EMIHUDRAFT_311681 (Heat shock protein 70), Emiliania huxleyi

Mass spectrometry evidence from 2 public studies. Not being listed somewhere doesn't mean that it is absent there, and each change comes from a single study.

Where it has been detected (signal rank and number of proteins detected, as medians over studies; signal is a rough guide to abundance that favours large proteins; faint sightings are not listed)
cultured cells | no. 780 of 2300 (2 studies, 300 to 1300)

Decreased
100 nM HHQ vs DMSO control, in Emiliania huxleyi cultures: 2.4× (n=4)
100 ng/ml HHQ vs DMSO vehicle control, in axenic Emiliania huxleyi CCMP2090 cultures: 3.4× (n=4)